Whole-cell proteome of Pseudomonas aeruginosa PA14 grown in LB (1 to 379 of 3035)

Wild-type Pseudomonas aeruginosa PA14 was grown overnight in LB at 37 °C, then lysed by lysozyme and sonication, and the low-speed supernatant was taken as whole-cell lysate. This strain served as the parent and reference for knockouts of the translocation and assembly module (TamA and TamB), an outer membrane protein assembly system.

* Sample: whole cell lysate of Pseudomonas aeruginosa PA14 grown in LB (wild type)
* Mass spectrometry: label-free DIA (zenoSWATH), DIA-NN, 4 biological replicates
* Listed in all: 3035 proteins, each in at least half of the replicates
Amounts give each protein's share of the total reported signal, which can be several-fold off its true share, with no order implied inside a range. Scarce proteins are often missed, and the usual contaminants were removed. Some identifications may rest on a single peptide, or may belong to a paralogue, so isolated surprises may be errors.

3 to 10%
gene_name,protein_id,name
piv,A0A9Q9N7F9,Protease IV

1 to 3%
symbol,accession,name
azu,A0A9Q9N6D3,Azurin
groL,A0A9Q9NAF3,Chaperonin GroEL
hupB,A0A9Q9JQJ7,DNA-binding protein HU-beta
N8E94_02390,A0A9Q9K1J2,Cold-shock protein
N8E94_25920,A0A9Q9N963,BON domain-containing protein
oprF,A0A9Q9JQL2,Outer membrane porin OprF
sodB,A0A9Q9JZ82,Superoxide dismutase
tuf,A0A9Q9JY35,Elongation factor Tu

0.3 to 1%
gene,protein_id,protein
acnB,A0A9Q9JWR8,Aconitate hydratase B
ahpC,A0A9Q9NB88,Alkyl hydroperoxide reductase C
arcA,A0A9Q9K0Y2,Arginine deiminase
cbpD,A0A9Q9JSJ2,Chitin-binding protein CbpD
dnaK,A0A9Q9JTW0,Chaperone protein DnaK
efp,A0A9Q9JYU0,Elongation factor P
fliC,A0A9Q9N072,Flagellin
fusA,A0A9Q9JWC9,Elongation factor G
groES,A0A9Q9JXA4,Co-chaperonin GroES
icd,A0A9Q9K0G5,Isocitrate dehydrogenase
katA,A0A9Q9JWE5,Catalase
lpdA,A0A9Q9JVB5,Dihydrolipoyl dehydrogenase
N8E94_00635,A0A9Q9N7X9,Aegerolysin family protein
N8E94_04505,A0A9Q9JYG4,Non-ribosomal peptide synthetase
N8E94_07515,A0A9Q9K1W4,Peroxiredoxin C
N8E94_08580,A0A9Q9N7X1,Universal stress protein
N8E94_10560,A0A9Q9K428,Electron transfer flavoprotein subunit beta
N8E94_14310,A0A9Q9JZV4,chitinase
N8E94_17150,A0A9Q9JQN1,Macro domain-containing protein
N8E94_23265,A0A9Q9N0P4,Universal stress protein
N8E94_28165,A0A9Q9N1K7,Ornithine carbamoyltransferase
ndk,A0A9Q9JX35,Nucleoside diphosphate kinase
oprG,A0A9Q9JWM8,Outer membrane protein OprG
oprI,A0A9Q9JZP6,Outer membrane lipoprotei OprI
phzB,A0A9Q9JQD6,Phenazine biosynthesis protein PhzB
phzM,A0A9Q9JX16,Pyocyanin biosynthetic protein PhzM
rpsK,A0A9Q9JWY7,Small ribosomal subunit protein uS11
sucC,A0A9Q9N9S2,Succinate--CoA ligase
sucD,A0A9Q9N533,Succinate--CoA ligase
tsf,A0A9Q9N7K3,Elongation factor Ts

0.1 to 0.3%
gene_name,accession,protein_name
accB,A0A9Q9NAS3,Biotin carboxyl carrier protein of acetyl-CoA carboxylase
accC,A0A9Q9JYA3,Biotin carboxylase
aceE,A0A9Q9JYL0,Pyruvate dehydrogenase E1 component
aceF,A0A9Q9JUH3,Acetyltransferase component of pyruvate dehydrogenase complex
acnA,A0A9Q9N5T3,Aconitate hydratase
adhP,A0A9Q9JV07,alcohol dehydrogenase
adk,A0A9Q9N372,Adenylate kinase
ahcY,A0A9Q9JWF5,Adenosylhomocysteinase
arcC,A0A9Q9N617,Carbamate kinase
aruC,A0A9Q9JS96,Acetylornithine aminotransferase
atpA,A0A9Q9N6E2,ATP synthase subunit alpha
atpD,A0A9Q9K1I2,ATP synthase subunit beta
carB,A0A9Q9JY42,Carbamoyl phosphate synthase large chain
ccpA,A0A9Q9JTI7,Cytochrome-c peroxidase CcpA
clpB,A0A9Q9JTF4,Chaperone protein ClpB
clpP,A0A9Q9K3M1,ATP-dependent Clp protease proteolytic subunit
csy3,A0A9Q9K3Y7,Type I-F CRISPR-associated protein Csy3
dnaN,A0A9Q9N7T6,Beta sliding clamp
dsbA,A0A9Q9K0R8,Thiol:disulfide interchange protein
eco,A0A9Q9JZ02,Ecotin
elbB,A0A9Q9JUW4,Glyoxalase
eno,A0A9Q9JY62,Enolase
ettA,A0A9Q9JXU0,Energy-dependent translational throttle protein EttA
fabA,A0A9Q9JQW9,3-hydroxydecanoyl-[acyl-carrier-protein] dehydratase
fabF,A0A9Q9N873,3-oxoacyl-[acyl-carrier-protein] synthase 2
fabG,A0A9Q9K424,3-oxoacyl-[acyl-carrier-protein] reductase
fba,A0A9Q9K0N4,"Fructose-1,6-bisphosphate aldolase"
fmt,A0A9Q9N7U3,Methionyl-tRNA formyltransferase
fpr,A0A9Q9N830,ferredoxin--NADP(+) reductase
frr,A0A9Q9N7V8,Ribosome-recycling factor
gabD,A0A9Q9N735,NADP-dependent succinate-semialdehyde dehydrogenase
gabT,A0A9Q9NBB5,4-aminobutyrate--2-oxoglutarate transaminase
glcB,A0A9Q9JW57,Malate synthase G
glnA,A0A9Q9JYS7,Glutamine synthetase
glnK,A0A9Q9K147,P-II family nitrogen regulator
gloA,A0A9Q9JXP1,Lactoylglutathione lyase
gltA,A0A9Q9JWK2,Citrate synthase
glyA,A0A9Q9JZ39,Serine hydroxymethyltransferase
greA,A0A9Q9NAQ3,Transcription elongation factor GreA
guaA,A0A9Q9N8S8,GMP synthase [glutamine-hydrolyzing]
guaB,A0A9Q9N7F6,Inosine-5'-monophosphate dehydrogenase
hemB,A0A9Q9JW35,Delta-aminolevulinic acid dehydratase
hsbA,A0A9Q9JY07,Anti-anti sigma factor HsbA
htpG,A0A9Q9JS20,Chaperone protein HtpG
ilvC,A0A9Q9N722,Ketol-acid reductoisomerase (NADP(+))
ilvE,A0A9Q9N6F9,Branched-chain-amino-acid aminotransferase
kdsD,A0A9Q9JZE5,Arabinose 5-phosphate isomerase
lon,A0A9Q9JWQ8,Lon protease
lysM,A0A9Q9JUT3,Peptidoglycan-binding protein LysM
metK,A0A9Q9JXU8,S-adenosylmethionine synthase
minD,A0A9Q9JZ79,Septum site-determining protein MinD
mucD,A0A9Q9JY43,Probable periplasmic serine endoprotease DegP-like
N8E94_00200,A0A9Q9K4E6,DUF1161 domain-containing protein
N8E94_00315,A0A9Q9N208,OsmC family protein
N8E94_02055,A0A9Q9K115,DUF4426 domain-containing protein
N8E94_02235,A0A9Q9K1H9,UPF0312 protein N8E94_02235
N8E94_02345,A0A9Q9NBE8,glutaryl-CoA dehydrogenase (ETF)
N8E94_03070,A0A9Q9JXX6,PrkA family serine protein kinase
N8E94_05195,A0A9Q9JWV2,HU family DNA-binding protein
N8E94_06695,A0A9Q9JXL6,OmpA family protein
N8E94_07010,A0A9Q9K2Q8,S-(hydroxymethyl)glutathione dehydrogenase
N8E94_08320,A0A9Q9K007,Fucose-binding lectin II
N8E94_08560,A0A9Q9K358,Selenate ABC transporter substrate-binding protein
N8E94_10310,A0A9Q9JYL1,Glyceraldehyde-3-phosphate dehydrogenase
N8E94_10565,A0A9Q9N3X3,FAD-binding protein
N8E94_12330,A0A9Q9N9J1,Isocitrate lyase
N8E94_12645,A0A9Q9N8J8,Nitroreductase family protein
N8E94_12995,A0A9Q9K367,Acetyl-CoA C-acyltransferase
N8E94_15825,A0A9Q9JVS9,Acetyl-CoA C-acetyltransferase
N8E94_15830,A0A9Q9JQ68,3-oxoadipate CoA-transferase
N8E94_15835,A0A9Q9JWC8,3-oxoadipate CoA-transferase
N8E94_16660,A0A9Q9JQH4,Nitrite/sulfite reductase
N8E94_16700,A0A9Q9N5K4,SCP2 sterol-binding domain-containing protein
N8E94_16915,A0A9Q9JQK3,Peptidyl-prolyl cis-trans isomerase
N8E94_16935,A0A9Q9JW62,Universal stress protein
N8E94_18000,A0A9Q9JQY6,Succinate dehydrogenase iron-sulfur subunit
N8E94_18625,A0A9Q9JR63,Chemotaxis protein CheW
N8E94_19210,A0A9Q9N5Z7,SDR family oxidoreductase
N8E94_19220,A0A9Q9N9Y4,Glutamate/aspartate ABC transporter substrate-binding protein
N8E94_19245,A0A9Q9JRE0,Asparaginase
N8E94_19310,A0A9Q9JRH7,Prealbumin-like fold domain-containing protein
N8E94_20145,A0A9Q9N5E2,Outer membrane beta-barrel protein
N8E94_20240,A0A9Q9JWM3,Cold-shock protein
N8E94_20680,A0A9Q9N5H2,Branched-chain amino acid ABC transporter substrate-binding protein
N8E94_20785,A0A9Q9JRY8,Glycine zipper 2TM domain-containing protein
N8E94_21265,A0A9Q9JS80,DNA starvation/stationary phase protection protein
N8E94_21585,A0A9Q9NA80,Aspartokinase
N8E94_21665,A0A9Q9JWN2,ABC transporter substrate-binding protein
N8E94_21750,A0A9Q9JX75,Putative pterin-4-alpha-carbinolamine dehydratase
N8E94_22440,A0A9Q9N6J0,Enoyl-CoA hydratase
N8E94_23460,A0A9Q9JSU3,SDR family oxidoreductase
N8E94_23490,A0A9Q9JZA2,UPF0234 protein N8E94_23490
N8E94_23635,A0A9Q9JYK6,Penicillin-binding protein activator
N8E94_23995,A0A9Q9JT96,SIMPL domain-containing protein
N8E94_24155,A0A9Q9JTB8,Pilin
N8E94_24665,A0A9Q9JYY2,Uncharacterized protein
N8E94_27510,A0A9Q9JUJ3,Malic enzyme
N8E94_28890,A0A9Q9JV26,Aldehyde dehydrogenase
N8E94_28935,A0A9Q9N1Q6,phosphomannomutase
N8E94_29020,A0A9Q9N1R0,RidA family protein
N8E94_29885,A0A9Q9K0S9,MetQ/NlpA family ABC transporter substrate-binding protein
nirS,A0A9Q9K271,Nitrite reductase
nusG,A0A9Q9N6Z4,Transcription termination/antitermination protein NusG
odhB,A0A9Q9JQZ7,Dihydrolipoyllysine-residue succinyltransferase component of 2-oxoglutarate dehydrogenase complex
oprD,A0A9Q9JS52,Outer membrane porin OprD
pal,A0A9Q9K236,Peptidoglycan-associated lipoprotein
pgk,A0A9Q9N896,Phosphoglycerate kinase
pnp,A0A9Q9NAQ0,Polyribonucleotide nucleotidyltransferase
ppa,A0A9Q9K240,Inorganic pyrophosphatase
ppsA,A0A9Q9MZJ0,Phosphoenolpyruvate synthase
ppsA,A0A223PQU3,Phosphoenolpyruvate synthase
pqsB,A0A9Q9JS11,2-heptyl-4(1H)-quinolone synthase subunit PqsB
pqsC,A0A9Q9JWY6,2-heptyl-4(1H)-quinolone synthase subunit PqsC
prpC,A0A9Q9JTP9,Citrate synthase
prs,A0A9Q9JTH8,Ribose-phosphate pyrophosphokinase
purA,A0A9Q9N6D8,Adenylosuccinate synthetase
purC,A0A9Q9JWX5,Phosphoribosylaminoimidazole-succinocarboxamide synthase
pyk,A0A9Q9JSS4,Pyruvate kinase
rfbA,A0A9Q9JUS3,Glucose-1-phosphate thymidylyltransferase
ribE,A0A9Q9K160,"6,7-dimethyl-8-ribityllumazine synthase"
rplA,A0A9Q9N7D6,Large ribosomal subunit protein uL1
rplB,A0A9Q9N6Z9,Large ribosomal subunit protein uL2
rplC,A0A9Q9JWY5,Large ribosomal subunit protein uL3
rplD,A0A9Q9K2E0,Large ribosomal subunit protein uL4
rplE,A0A9Q9JWD7,Large ribosomal subunit protein uL5
rplF,A0A9Q9JWZ6,Large ribosomal subunit protein uL6
rplI,A0A9Q9JZR2,Large ribosomal subunit protein bL9
rplJ,A0A9Q9NBJ3,Large ribosomal subunit protein uL10
rplK,A0A9Q9N8D1,Large ribosomal subunit protein uL11
rplL,A0A9Q9K0V2,Large ribosomal subunit protein bL12
rplM,A0A9Q9JXY3,Large ribosomal subunit protein uL13
rplN,A0A9Q9JWB9,Large ribosomal subunit protein uL14
rplO,A0A9Q9N8E1,Large ribosomal subunit protein uL15
rplP,A0A9Q9K0W1,Large ribosomal subunit protein uL16
rplQ,A0A9Q9JWK4,Large ribosomal subunit protein bL17
rplR,A0A9Q9K2E7,Large ribosomal subunit protein uL18
rplS,A0A9Q9N7T5,Large ribosomal subunit protein bL19
rplT,A0A9Q9N445,Large ribosomal subunit protein bL20
rplU,A0A9Q9JTE1,Large ribosomal subunit protein bL21
rplV,A0A9Q9N7E0,Large ribosomal subunit protein uL22
rplW,A0A9Q9N2L5,Large ribosomal subunit protein uL23
rplX,A0A9Q9JWJ3,Large ribosomal subunit protein uL24
rplY,A0A9Q9JTK8,Large ribosomal subunit protein bL25
rpmA,A0A9Q9JTA9,Large ribosomal subunit protein bL27
rpmJ,A0A9Q9NBK0,Large ribosomal subunit protein bL36
rpoA,A0A9Q9JWC7,DNA-directed RNA polymerase subunit alpha
rpoB,A0A9Q9JWW7,DNA-directed RNA polymerase subunit beta
rpoC,A0A9Q9K1E9,DNA-directed RNA polymerase subunit beta'
rpsA,A0A9Q9K3C6,Small ribosomal subunit protein bS1
rpsB,A0A9Q9N384,Small ribosomal subunit protein uS2
rpsD,A0A9Q9K1G8,Small ribosomal subunit protein uS4
rpsE,A0A9Q9N2M0,Small ribosomal subunit protein uS5
rpsG,A0A9Q9JWI3,Small ribosomal subunit protein uS7
rpsH,A0A9Q9K1U2,Small ribosomal subunit protein uS8
rpsI,A0A9Q9JT50,Small ribosomal subunit protein uS9
rpsL,A0A9Q9JWA7,Small ribosomal subunit protein uS12
rpsM,A0A9Q9K0X1,Small ribosomal subunit protein uS13
rpsP,A0A9Q9N352,Small ribosomal subunit protein bS16
rpsQ,A0A9Q9K1F7,Small ribosomal subunit protein uS17
rpsU,A0A9Q9N8A4,Small ribosomal subunit protein bS21
rraA,A0A9Q9JQL6,4-hydroxy-4-methyl-2-oxoglutarate aldolase
serA,A0A9Q9JVV4,D-3-phosphoglycerate dehydrogenase
spuC,A0A9Q9K0W7,Putrescine--pyruvate aminotransferase
spuD,A0A9Q9JVM8,Putrescine-binding protein SpuD
ssb,A0A9Q9K2F4,Single-stranded DNA-binding protein
tal,A0A9Q9K105,Transaldolase
tig,A0A9Q9N5L2,Trigger factor
tpx,A0A9Q9K1G6,Thiol peroxidase
trxA,A0A9Q9JUH7,Thioredoxin
wecB,A0A9Q9N822,UDP-N-acetylglucosamine 2-epimerase (non-hydrolyzing)
wecC,A0A9Q9N9A1,UDP-N-acetyl-D-mannosamine dehydrogenase

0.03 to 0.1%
gene_name,protein_id,protein
accA,A0A9Q9N8Y1,Acetyl-coenzyme A carboxylase carboxyl transferase subunit alpha
accD,A0A9Q9JYE6,Acetyl-coenzyme A carboxylase carboxyl transferase subunit beta
acnD,A0A9Q9JY19,Fe/S-dependent 2-methylisocitrate dehydratase AcnD
argJ,A0A9Q9JT30,Arginine biosynthesis bifunctional protein ArgJ
argS,A0A9Q9JVP4,Arginine--tRNA ligase
arnB,A0A9Q9K2U3,UDP-4-amino-4-deoxy-L-arabinose--oxoglutarate aminotransferase
aspA,A0A9Q9JWH6,Aspartate ammonia-lyase
aspS,A0A9Q9JWH9,Aspartate--tRNA(Asp/Asn) ligase
astA,A0A9Q9JTG6,Arginine N-succinyltransferase
astB,A0A9Q9JS91,N-succinylarginine dihydrolase
atpB,A0A9Q9JZN3,ATP synthase subunit a
atpC,A0A9Q9JVI3,ATP synthase epsilon chain
bdhA,A0A9Q9JQN2,3-hydroxybutyrate dehydrogenase
carA,A0A9Q9JYR7,Carbamoyl phosphate synthase small chain
cas6f,A0A9Q9K0L1,Type I-F CRISPR-associated endoribonuclease Cas6/Csy4
ccoO,A0A9Q9JVT4,"Cytochrome-c oxidase, cbb3-type subunit II"
ccoP,A0A9Q9JR08,Cbb3-type cytochrome c oxidase subunit
clpX,A0A9Q9MZH8,ATP-dependent Clp protease ATP-binding subunit ClpX
cls,A0A9Q9N966,Cardiolipin synthase A
cysK,A0A9Q9N9H4,Cysteine synthase
dapA,A0A9Q9JSA2,4-hydroxy-tetrahydrodipicolinate synthase
dapB,A0A9Q9JTN1,4-hydroxy-tetrahydrodipicolinate reductase
dapD,A0A9Q9K1P9,"2,3,4,5-tetrahydropyridine-2,6-dicarboxylate N-succinyltransferase"
dksA,A0A9Q9N731,RNA polymerase-binding transcription factor DksA
edd,A0A9Q9K0E0,Phosphogluconate dehydratase
fabB,A0A9Q9JX37,3-oxoacyl-[acyl-carrier-protein] synthase 1
fabD,A0A9Q9JZS1,Malonyl CoA-acyl carrier protein transacylase
fabV,A0A9Q9N878,Enoyl-[acyl-carrier-protein] reductase
fadA,A0A9Q9K403,3-ketoacyl-CoA thiolase
fadB,A0A9Q9JZN9,Fatty acid oxidation complex subunit alpha
fahA,A0A9Q9JUL7,fumarylacetoacetase
fbp,A0A9Q9JVT7,"Fructose-1,6-bisphosphatase class 1"
fur,A0A9Q9JTW8,Ferric uptake regulation protein
gatA,A0A9Q9JT88,Glutamyl-tRNA(Gln) amidotransferase subunit A
gatB,A0A9Q9K0T3,Aspartyl/glutamyl-tRNA(Asn/Gln) amidotransferase subunit B
gcvH,A0A9Q9K0A1,Glycine cleavage system H protein
gcvP,A0A9Q9K4B0,Glycine dehydrogenase (decarboxylating)
glmM,A0A9Q9JTV7,Phosphoglucosamine mutase
glmS,A0A9Q9JV88,Glutamine--fructose-6-phosphate aminotransferase [isomerizing]
glmU,A0A9Q9K0V3,Bifunctional protein GlmU
glnE,A0A9Q9NAU9,Bifunctional glutamine synthetase adenylyltransferase/adenylyl-removing enzyme
gpsA,A0A9Q9JR99,Glycerol-3-phosphate dehydrogenase
gyrA,A0A9Q9JZ46,DNA gyrase subunit A
hisZ,A0A9Q9NAT6,ATP phosphoribosyltransferase regulatory subunit
ilvN,A0A9Q9N675,Acetolactate synthase small subunit
infB,A0A9Q9JTM1,Translation initiation factor IF-2
iscS,A0A9Q9N7D9,Cysteine desulfurase IscS
leuS,A0A9Q9JX11,Leucine--tRNA ligase
liuA,A0A9Q9JQ60,"Isovaleryl-CoA dehydrogenase, mitochondrial"
lpxC,A0A9Q9JT44,UDP-3-O-acyl-N-acetylglucosamine deacetylase
lysS,A0A9Q9N7I9,Lysine--tRNA ligase
map,A0A9Q9K379,Methionine aminopeptidase
metG,A0A9Q9JYF9,Methionine--tRNA ligase
msrA,A0A9Q9JU40,Peptide methionine sulfoxide reductase MsrA
murA,A0A9Q9JXZ2,UDP-N-acetylglucosamine 1-carboxyvinyltransferase
N8E94_00740,A0A9Q9K0M9,Nucleoside hydrolase
N8E94_02115,A0A9Q9N768,cysteine synthase
N8E94_02120,A0A9Q9NBE1,Cystathionine gamma-synthase
N8E94_02125,A0A9Q9K0F2,Dihydroorotase
N8E94_04060,A0A9Q9N2P7,Amidase
N8E94_04820,A0A9Q9JXG7,MaoC family dehydratase
N8E94_04905,A0A9Q9K2P5,UPF0250 protein N8E94_04905
N8E94_05285,A0A9Q9JWW4,DUF1329 domain-containing protein
N8E94_05710,A0A9Q9K2D3,Glutathione S-transferase
N8E94_06040,A0A9Q9N327,Copper chaperone PCu(A)C
N8E94_06540,A0A9Q9JXB5,NADH:flavin oxidoreductase/NADH oxidase
N8E94_06920,A0A9Q9JXP7,OmpH family outer membrane protein
N8E94_07100,A0A9Q9K3A4,Quorum-sensing-regulated virulence factor family protein
N8E94_08715,A0A9Q9JZ49,Beta-ketoacyl-ACP synthase III
N8E94_08820,A0A9Q9NC58,Cold-shock protein
N8E94_09365,A0A9Q9K3T4,ABC transporter substrate-binding protein
N8E94_09590,A0A9Q9K3D3,Aminotransferase
N8E94_09690,A0A9Q9K3E0,RidA family protein
N8E94_10205,A0A9Q9K2J6,MOSC domain-containing protein
N8E94_10540,A0A9Q9JYN5,Radical SAM protein
N8E94_10755,A0A9Q9JZK5,MBL fold metallo-hydrolase
N8E94_12380,A0A9Q9K422,Isocitrate dehydrogenase
N8E94_12990,A0A9Q9NCL8,3-hydroxyacyl-CoA dehydrogenase
N8E94_13630,A0A9Q9K046,Secreted protein
N8E94_14555,A0A9Q9JZZ0,Dihydrolipoamide acetyltransferase component of pyruvate dehydrogenase complex
N8E94_14850,A0A9Q9K0J7,ABC transporter substrate-binding protein
N8E94_15480,A0A9Q9JUH6,Carbamoyltransferase
N8E94_16685,A0A9Q9JWN7,YhdH/YhfP family quinone oxidoreductase
N8E94_17135,A0A9Q9JV16,GNAT family N-acetyltransferase
N8E94_17800,A0A9Q9MZP0,DUF4892 domain-containing protein
N8E94_17805,A0A9Q9N474,Glutathione S-transferase N-terminal domain-containing protein
N8E94_17995,A0A9Q9JVR2,oxoglutarate dehydrogenase (succinyl-transferring)
N8E94_18025,A0A9Q9JQY9,START domain-containing protein
N8E94_19495,A0A9Q9JX39,Glutathione peroxidase
N8E94_19955,A0A9Q9JRX5,Hydrolase
N8E94_20255,A0A9Q9JS12,Ribonucleoside-diphosphate reductase
N8E94_20260,A0A9Q9JSX6,Ribonucleoside-diphosphate reductase subunit beta
N8E94_20850,A0A9Q9JWV4,OmpA family protein
N8E94_21255,A0A9Q9NA69,Probable transcriptional regulatory protein N8E94_21255
N8E94_21365,A0A9Q9JS64,DUF3108 domain-containing protein
N8E94_21755,A0A9Q9JS89,Aminotransferase
N8E94_21830,A0A9Q9JSF8,DUF2059 domain-containing protein
N8E94_21920,A0A9Q9JSA8,Glutathione peroxidase
N8E94_22430,A0A9Q9N0J1,CoA-acylating methylmalonate-semialdehyde dehydrogenase
N8E94_22445,A0A9Q9N5S0,3-hydroxyisobutyryl-CoA hydrolase
N8E94_23170,A0A9Q9JSU1,Fumarate hydratase class I
N8E94_23670,A0A9Q9NAG4,Cytochrome b
N8E94_23690,A0A9Q9JSW5,NADP(H)-dependent aldo-keto reductase
N8E94_23785,A0A9Q9JT69,Phospholipid-binding protein MlaC
N8E94_24020,A0A9Q9JUE6,ABC transporter substrate-binding protein
N8E94_24115,A0A9Q9JZI2,ornithine decarboxylase
N8E94_25725,A0A9Q9JTS4,AAA family ATPase
N8E94_25915,A0A9Q9N687,CsbD family protein
N8E94_26665,A0A9Q9JU82,ferroxidase
N8E94_27580,A0A9Q9JYP0,Phasin family protein
N8E94_27860,A0A9Q9N5Z6,Class I SAM-dependent methyltransferase
N8E94_28830,A0A9Q9K1G3,Cytochrome c5 family protein
N8E94_28845,A0A9Q9K0F5,RidA family protein
N8E94_29415,A0A9Q9JUY4,L-threonine aldolase
N8E94_29740,A0A9Q9K1E2,GNAT family N-acetyltransferase
N8E94_29765,A0A9Q9NB44,Inhibitor of vertebrate lysozyme family protein
nfuA,A0A9Q9JWM7,Fe/S biogenesis protein NfuA
nnrD,A0A9Q9JU95,Bifunctional NAD(P)H-hydrate repair enzyme
nosZ,A0A9Q9JXX0,Nitrous-oxide reductase
nuoC,A0A9Q9K415,NADH-quinone oxidoreductase subunit C/D
nuoG,A0A9Q9JZN0,NADH-quinone oxidoreductase
nusA,A0A9Q9JTQ6,Transcription termination/antitermination protein NusA
osmE,A0A9Q9N774,Osmotically-inducible lipoprotein OsmE
pagL,A0A9Q9JZZ9,Lipid A deacylase
pckA,A0A9Q9JUU1,Phosphoenolpyruvate carboxykinase (ATP)
pdxJ,A0A9Q9JWW3,Pyridoxine 5'-phosphate synthase
pepN,A0A9Q9K322,Aminopeptidase N
petA,A0A9Q9JXD0,Ubiquinol-cytochrome c reductase iron-sulfur subunit
phzF,A0A9Q9K2G2,Phenazine biosynthesis protein PhzF
pilQ,A0A9Q9N1G0,Type 4a pilus secretin PilQ
ppgL,A0A9Q9JWM4,Gluconolactonase PpgL
ppiA,A0A9Q9N888,Peptidyl-prolyl cis-trans isomerase
pqsD,A0A9Q9JS60,Anthraniloyl-CoA anthraniloyltransferase
prlC,A0A9Q9K0H8,oligopeptidase A
proS,A0A9Q9JTC0,Proline--tRNA ligase
prpB,A0A9Q9JSN0,2-methylisocitrate lyase
ptxS,A0A9Q9N4M3,Transcriptional regulator PtxS
purE,A0A9Q9JUU0,N5-carboxyaminoimidazole ribonucleotide mutase
purK,A0A9Q9K025,N5-carboxyaminoimidazole ribonucleotide synthase
purM,A0A9Q9JX15,Phosphoribosylformylglycinamidine cyclo-ligase
pyrG,A0A9Q9NBX9,CTP synthase
raiA,A0A9Q9JXE9,Ribosome hibernation promoting factor
rfbB,A0A9Q9NAY2,"dTDP-glucose 4,6-dehydratase"
rfbC,A0A9Q9JZK3,"dTDP-4-dehydrorhamnose 3,5-epimerase"
rnk,A0A9Q9K140,Nucleoside diphosphate kinase regulator
rpmB,A0A9Q9JUT2,Large ribosomal subunit protein bL28
rpmD,A0A9Q9N704,Large ribosomal subunit protein uL30
rpmE,A0A9Q9JUA3,Large ribosomal subunit protein bL31
rpmF,A0A9Q9K3K9,Large ribosomal subunit protein bL32
rpoD,A0A9Q9K296,RNA polymerase sigma factor RpoD
rpsC,A0A9Q9NBJ5,Small ribosomal subunit protein uS3
rpsJ,A0A9Q9K1T3,Small ribosomal subunit protein uS10
rpsN,A0A9Q9JY45,Small ribosomal subunit protein uS14
rpsO,A0A9Q9JY33,Small ribosomal subunit protein uS15
rpsR,A0A9Q9K0I2,Small ribosomal subunit protein bS18
rpsS,A0A9Q9N8D6,Small ribosomal subunit protein uS19
sdhA,A0A9Q9JQY8,Succinate dehydrogenase flavoprotein subunit
serC,A0A9Q9K2Y7,Phosphoserine aminotransferase
serS,A0A9Q9JZQ1,Serine--tRNA ligase
spuE,A0A9Q9JVU4,Spermidine-binding protein SpuE
sthA,A0A9Q9K2K9,Soluble pyridine nucleotide transhydrogenase
suhB,A0A9Q9K2F0,Inositol-1-monophosphatase
thiG,A0A9Q9N6Q9,Thiazole synthase
thrS,A0A9Q9K083,Threonine--tRNA ligase
tkt,A0A9Q9JWP0,Transketolase
trpE,A0A9Q9N6X8,Anthranilate synthase component 1
trxB,A0A9Q9K321,Thioredoxin reductase
typA,A0A9Q9N6I7,Large ribosomal subunit assembly factor BipA
ychF,A0A9Q9JUY6,Ribosome-binding ATPase YchF

Translation factors (EF-Tu, EF-Ts, EF-G) and chaperones (GroEL, GroES, DnaK) rank high, together with oxidative-stress enzymes such as superoxide dismutase, AhpC and catalase. Phenazine biosynthesis proteins PhzB and PhzM and the quinolone synthase subunit PqsC are prominent, consistent with a dense overnight culture with active quorum-sensing-controlled metabolism. The abundant outer membrane proteins OprF and OprI are also near the top.